# glpD – Aerobic glycerol-3-phosphate dehydrogenase, Bacillus subtilis

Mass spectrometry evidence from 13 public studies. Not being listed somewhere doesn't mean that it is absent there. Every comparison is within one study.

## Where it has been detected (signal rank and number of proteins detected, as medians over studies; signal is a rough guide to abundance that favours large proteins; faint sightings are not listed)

pellicle biofilm  rank 9 of 2500 (1 study)
cultured cells  rank 140 of 1700 (8 studies, middle half 84 to 230)
spores  rank 240 of 1500 (2 studies, 110 to 380)
spores and germinating cells  rank 850 of 1500 (1 study)

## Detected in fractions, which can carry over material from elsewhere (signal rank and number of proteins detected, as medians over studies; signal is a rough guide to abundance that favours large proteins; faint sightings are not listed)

cultured cells, soluble fraction  rank 130 of 1700 (1 study)

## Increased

cytosolic proteins of Bacillus subtilis 168 trp+ grown in Belitsky minimal medium; 1 mM diamide for 1 h vs untreated control: 4-fold (n=3)

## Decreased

Bacillus subtilis PY79 wild-type cells; 3% ethanol (60 min) vs untreated: 1.8-fold (n=3)
Bacillus subtilis PY79 cells with clean deletion of rsbRA-rsbS and all other stressosome components; 3% ethanol (60 min) vs untreated, in stressosome deletion strain: 1.8-fold (n=3)
Bacillus subtilis PY79 cells with stop codons in rsbRA and rsbS and deletion of other stressosome components; 3% ethanol (60 min) vs untreated, in rsbRA/rsbS stop-codon strain: 1.9-fold (n=3)
Bacillus subtilis cultures grown in LB medium at 37 °C; 60 min at 54 °C vs before heat shock, wild type: 2.3-fold (n=3)
Bacillus subtilis cultures grown in LB medium at 37 °C; 60 min at 54 °C vs before heat shock, ymcA deletion: 2.4-fold (n=3)
Bacillus subtilis 168 cells grown in LB; transition phase vs late exponential phase, wild type: 1.7-fold (n=4)
Bacillus subtilis 168 cells grown in LB; transition phase vs late exponential phase, ymcA deletion: 1.7-fold (n=4)
Bacillus subtilis 168 cells grown in LB; transition phase vs late exponential phase, (p)ppGpp0 mutant: 1.5-fold (n=4)